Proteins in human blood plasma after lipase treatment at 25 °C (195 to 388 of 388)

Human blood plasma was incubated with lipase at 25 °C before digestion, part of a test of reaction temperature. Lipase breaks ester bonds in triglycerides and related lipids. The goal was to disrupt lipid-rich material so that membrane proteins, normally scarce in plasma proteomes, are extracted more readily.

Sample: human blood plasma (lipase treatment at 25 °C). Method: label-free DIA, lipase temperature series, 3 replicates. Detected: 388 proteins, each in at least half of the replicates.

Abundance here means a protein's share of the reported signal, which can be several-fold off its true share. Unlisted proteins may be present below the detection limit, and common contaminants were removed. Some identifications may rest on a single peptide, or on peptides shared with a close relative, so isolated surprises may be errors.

195. IGLV3-25 Immunoglobulin lambda variable 3-25 | 110 ppm
196. CST3 Cystatin-C | 110 ppm
197. SLC25A6 ADP/ATP translocase 3 | 110 ppm
198. BTD Biotinidase | 100 ppm
199. SHBG Sex hormone-binding globulin | 99 ppm
200. APIP Methylthioribulose-1-phosphate dehydratase | 98 ppm
201. IGKJ4 Immunoglobulin kappa joining 4 | 91 ppm
202. C4BPB C4b-binding protein beta chain | 89 ppm
203. IGHV1-18 Immunoglobulin heavy variable 1-18 | 89 ppm
204. SERPINB6 Serpin B6 | 87 ppm
205. PRDX3 Thioredoxin-dependent peroxide reductase, mitochondrial | 85 ppm
206. IGKV2-30 Immunoglobulin kappa variable 2-30 | 84 ppm
207. SAA4 Serum amyloid A-4 protein | 81 ppm
208. IGKV1-37/IGKV1D-37 Probable non-functional immunoglobulinn kappa variable 1-37 | 77 ppm
209. F9 Coagulation factor IX | 77 ppm
210. MGAM2 Probable maltase-glucoamylase 2 | 76 ppm
211. ENO1 Alpha-enolase | 75 ppm
212. HGFAC Hepatocyte growth factor activator serine protease | 74 ppm
213. IGHV1-24 Immunoglobulin heavy variable 1-24 | 71 ppm
214. B2M Beta-2-microglobulin | 70 ppm
215. EEF1A1/EEF1A1P5 Elongation factor 1-alpha 1 | 69 ppm
216. TGFBI Transforming growth factor-beta-induced protein ig-h3 | 69 ppm
217. F11 Coagulation factor XI | 69 ppm
218. SERPINA4 Kallistatin | 69 ppm
219. IGKV1D-8 Immunoglobulin kappa variable 1D-8 | 68 ppm
220. FETUB Fetuin-B | 68 ppm
221. IGHV3-13 Immunoglobulin heavy variable 3-13 | 66 ppm
222. SLC25A5 ADP/ATP translocase 2 | 65 ppm
223. IGLV9-49 Immunoglobulin lambda variable 9-49 | 65 ppm
224. CD14 Monocyte differentiation antigen CD14 | 63 ppm
225. IGKV2D-30 Immunoglobulin kappa variable 2D-30 | 63 ppm
226. JCHAIN Immunoglobulin J chain | 63 ppm
227. FBN1 Fibrillin-1 | 62 ppm
228. ACTB/ACTG1 Actin, cytoplasmic 1 | 62 ppm
229. hCG_2003024 HCG2003024 | 60 ppm
230. IGHV3-73 Immunoglobulin heavy variable 3-73 | 59 ppm
231. PPBP Platelet basic protein | 59 ppm
232. IGHV3-43 Immunoglobulin heavy variable 3-43 | 59 ppm
233. LCAT Phosphatidylcholine-sterol acyltransferase | 58 ppm
234. IGHV3-35 Probable non-functional immunoglobulin heavy variable 3-35 | 56 ppm
235. SERPINB9/SERPINI2/SERPINB1/… Serpin B9 | 55 ppm
236. F5 Coagulation factor V | 55 ppm
237. PEPD Xaa-Pro dipeptidase | 54 ppm
238. IGLV6-57 Immunoglobulin lambda variable 6-57 | 53 ppm
239. PPT1 Palmitoyl-protein thioesterase 1 | 52 ppm
240. PRG4 Proteoglycan 4 | 51 ppm
241. TUBA1B Tubulin alpha-1B chain | 49 ppm
242. IGKJ3 Immunoglobulin kappa joining 3 | 47 ppm
243. IGHV1-8 Immunoglobulin heavy variable 1-8 | 47 ppm
244. HSPA5 Endoplasmic reticulum chaperone BiP | 46 ppm
245. TFRC Transferrin receptor protein 1 | 46 ppm
246. SERPINA10 Protein Z-dependent protease inhibitor | 45 ppm
247. CD44 CD44 antigen | 45 ppm
248. APOC2 Apolipoprotein C-II | 44 ppm
249. QSOX1 Sulfhydryl oxidase 1 | 43 ppm
250. SELL L-selectin | 43 ppm
251. PIGR Polymeric immunoglobulin receptor | 42 ppm
252. VWF von Willebrand factor | 41 ppm
253. PLTP Phospholipid transfer protein | 41 ppm
254. MST1 Hepatocyte growth factor-like protein | 41 ppm
255. PROZ Vitamin K-dependent protein Z | 41 ppm
256. CFHR1 Complement factor H-related protein 1 | 40 ppm
257. CETP Cholesteryl ester transfer protein | 39 ppm
258. IGKV1-12/IGKV1D-12 Immunoglobulin kappa variable 1-12 | 39 ppm
259. PROC Vitamin K-dependent protein C | 38 ppm
260. IGHV2-5 Immunoglobulin heavy variable 2-5 | 38 ppm
261. LYVE1 Lymphatic vessel endothelial hyaluronic acid receptor 1 | 37 ppm
262. CRTAC1 Cartilage acidic protein 1 | 37 ppm
263. MASP1 Mannan-binding lectin serine protease 1 | 37 ppm
264. MBL2 Mannose-binding protein C | 36 ppm
265. FCGBP IgGFc-binding protein | 35 ppm
266. LCP1 Plastin-2 | 35 ppm
267. LYZ Lysozyme C | 34 ppm
268. CFD Complement factor D | 34 ppm
269. MASP2 Mannan-binding lectin serine protease 2 | 33 ppm
270. IGKV2-40/IGKV2D-40 Immunoglobulin kappa variable 2-40 | 32 ppm
271. EFEMP1 EGF-containing fibulin-like extracellular matrix protein 1 | 31 ppm
272. CAMP Cathelicidin antimicrobial peptide | 31 ppm
273. IGFBP3 Insulin-like growth factor-binding protein 3 | 31 ppm
274. IGLV3-1 Immunoglobulin lambda variable 3-1 | 30 ppm
275. IGKV1D-43 Immunoglobulin kappa variable 1D-43 | 30 ppm
276. IGLV3-12 Immunoglobulin lambda variable 3-12 | 30 ppm
277. PTGDS Prostaglandin-H2 D-isomerase | 30 ppm
278. MAN1A1 Mannosyl-oligosaccharide 1,2-alpha-mannosidase IA | 29 ppm
279. MGAM Maltase-glucoamylase | 29 ppm
280. DBH Dopamine beta-hydroxylase | 28 ppm
281. PCYOX1 Prenylcysteine oxidase 1 | 28 ppm
282. ITGB1 Integrin beta-1 | 28 ppm
283. STT3A Dolichyl-diphosphooligosaccharide--protein glycosyltransferase subunit STT3A | 27 ppm
284. CTRL Chymotrypsin-like protease CTRL-1 | 27 ppm
285. PI16 Peptidase inhibitor 16 | 26 ppm
286. IGLC2/IGLC3 Immunoglobulin lambda constant 2 | 25 ppm
287. CALR Calreticulin | 24 ppm
288. CFHR5 Complement factor H-related protein 5 | 24 ppm
289. SLC25A3 Solute carrier family 25 member 3 | 24 ppm
290. CFHR4 Complement factor H-related protein 4 | 24 ppm
291. CTRB1 Chymotrypsinogen B | 24 ppm
292. VASN Vasorin | 24 ppm
293. PSAT1 Phosphoserine aminotransferase | 24 ppm
294. IGHV4-38-2 Immunoglobulin heavy variable 4-38-2 | 23 ppm
295. H4C1 Histone H4 | 23 ppm
296. IL1RAP Interleukin-1 receptor accessory protein | 23 ppm
297. LDHB L-lactate dehydrogenase B chain | 22 ppm
298. EIF5A/EIF5AL1/EIF5A2 Eukaryotic translation initiation factor 5A-1 | 22 ppm
299. RPS7 Small ribosomal subunit protein eS7 | 21 ppm
300. COL4A1 Collagen alpha-1(IV) chain | 21 ppm
301. SURF4 Surfeit locus protein 4 | 20 ppm
302. GAPDH Glyceraldehyde-3-phosphate dehydrogenase | 20 ppm
303. CD163 Scavenger receptor cysteine-rich type 1 protein M130 | 20 ppm
304. FCN2 Ficolin-2 | 20 ppm
305. IGLV3-19 Immunoglobulin lambda variable 3-19 | 19 ppm
306. ARL1 ADP-ribosylation factor-like protein 1 | 19 ppm
307. IGKV6D-21 Immunoglobulin kappa variable 6D-21 | 19 ppm
308. IGHV3OR16-10 Immunoglobulin heavy variable 3/OR16-10 (non-functional) | 19 ppm
309. COL4A2 Collagen alpha-2(IV) chain | 19 ppm
310. IGKJ1 Immunoglobulin kappa joining 1 | 18 ppm
311. HBD Hemoglobin subunit delta | 18 ppm
312. PLXDC2 Plexin domain-containing protein 2 | 18 ppm
313. S100A8 Protein S100-A8 | 18 ppm
314. IGKJ5 Immunoglobulin kappa joining 5 | 17 ppm
315. CTSC Dipeptidyl peptidase 1 | 16 ppm
316. CLTC Clathrin heavy chain 1 | 16 ppm
317. CSF1R Macrophage colony-stimulating factor 1 receptor | 16 ppm
318. SPCS3 Signal peptidase complex subunit 3 | 15 ppm
319. FCGR3A Low affinity immunoglobulin gamma Fc region receptor III-A | 15 ppm
320. COPA Coatomer subunit alpha | 15 ppm
321. F7 Coagulation factor VII | 15 ppm
322. GGH Gamma-glutamyl hydrolase | 15 ppm
323. HSP90B1 Endoplasmin | 14 ppm
324. RAB5A/RAB5C/RAB5B Ras-related protein Rab-5A | 14 ppm
325. APOC4 Apolipoprotein C-IV | 13 ppm
326. SOD3 Extracellular superoxide dismutase [Cu-Zn] | 13 ppm
327. LAMB1 Laminin subunit beta-1 | 13 ppm
328. CHL1 Neural cell adhesion molecule L1-like protein | 13 ppm
329. COLEC11 Collectin-11 | 13 ppm
330. HSPG2 Basement membrane-specific heparan sulfate proteoglycan core protein | 12 ppm
331. IGHV1OR15-9 Immunoglobulin heavy variable 1/OR15-9 (non-functional) | 12 ppm
332. LAMP2 Lysosome-associated membrane glycoprotein 2 | 12 ppm
333. ANPEP Aminopeptidase N | 12 ppm
334. BST1 ADP-ribosyl cyclase/cyclic ADP-ribose hydrolase 2 | 12 ppm
335. PCOLCE Procollagen C-endopeptidase enhancer 1 | 12 ppm
336. TNXB Tenascin-X | 12 ppm
337. IGHJ2 Immunoglobulin heavy joining 2 | 11 ppm
338. ISYNA1 Inositol-3-phosphate synthase 1 | 11 ppm
339. EZR/MSN/RDX Ezrin | 10 ppm
340. PROCR Endothelial protein C receptor | 10 ppm
341. TRAJ17 T cell receptor alpha joining 17 | 10 ppm
342. RAB15 Ras-related protein Rab-15 | 9.7 ppm
343. IGHV1-45 Immunoglobulin heavy variable 1-45 | 9.7 ppm
344. COMP Cartilage oligomeric matrix protein | 9.5 ppm
345. NID2 Nidogen-2 | 9.4 ppm
346. CEL Bile salt-activated lipase | 9.1 ppm
347. IGHV3OR15-7 Immunoglobulin heavy variable 3/OR15-7 (pseudogene) | 9.1 ppm
348. FBLL1/FBL RNA 2'-O-methyltransferase FBLL1 | 8.9 ppm
349. IGHE Immunoglobulin heavy constant epsilon | 8.6 ppm
350. DPP4 Dipeptidyl peptidase 4 | 7.8 ppm
351. IGLV4-69 Immunoglobulin lambda variable 4-69 | 7.8 ppm
352. SEC22B Vesicle-trafficking protein SEC22b | 7.8 ppm
353. TMEM167A Protein kish-A | 7.7 ppm
354. COL18A1 Collagen alpha-1(XVIII) chain | 7.6 ppm
355. VNN1 Pantetheinase | 7.5 ppm
356. BNIP1 Vesicle transport protein SEC20 | 7.3 ppm
357. APMAP Adipocyte plasma membrane-associated protein | 7.3 ppm
358. RPS11 Small ribosomal subunit protein uS17 | 6.9 ppm
359. IGLV5-37 Immunoglobulin lambda variable 5-37 | 6.9 ppm
360. RAB4A Ras-related protein Rab-4A | 6.7 ppm
361. CNTN1 Contactin-1 | 6.7 ppm
362. OLFM1 Noelin | 6.6 ppm
363. FTL Ferritin light chain | 6.4 ppm
364. HDLBP Vigilin | 6.3 ppm
365. CD109 CD109 antigen | 6.2 ppm
366. REXO2 Oligoribonuclease, mitochondrial | 5.8 ppm
367. IGLV5-39 Immunoglobulin lambda variable 5-39 | 5.8 ppm
368. COL6A3 Collagen alpha-3(VI) chain | 5.8 ppm
369. NRP1 Neuropilin-1 | 5.7 ppm
370. CFP Properdin | 5.5 ppm
371. MLEC Malectin | 4.9 ppm
372. ACE Angiotensin-converting enzyme | 4.4 ppm
373. RHOC/RHOA Rho-related GTP-binding protein RhoC | 4.3 ppm
374. ADAMTS13 A disintegrin and metalloproteinase with thrombospondin motifs 13 | 4.2 ppm
375. DDOST Dolichyl-diphosphooligosaccharide--protein glycosyltransferase 48 kDa subunit | 3.9 ppm
376. ITGA3 Integrin alpha-3 | 3.7 ppm
377. SERPINA5 Plasma serine protease inhibitor | 3.5 ppm
378. VPS26A/VPS26B Vacuolar protein sorting-associated protein 26A | 3.5 ppm
379. RPS8 Small ribosomal subunit protein eS8 | 3.2 ppm
380. CDH5 Cadherin-5 | 3.1 ppm
381. MCAM Cell surface glycoprotein MUC18 | 2.5 ppm
382. INHBC Inhibin beta C chain | 2.5 ppm
383. ICOSLG ICOS ligand | 2 ppm
384. FGL1 Fibrinogen-like protein 1 | 1.6 ppm
385. ROBO4 Roundabout homolog 4 | 1.5 ppm
386. PLSCR1 Phospholipid scramblase 1 | 1.1 ppm
387. GOLT1B Vesicle transport protein GOT1B | 0.6 ppm
388. IGHV7-4-1 Immunoglobulin heavy variable 7-4-1 | 0.58 ppm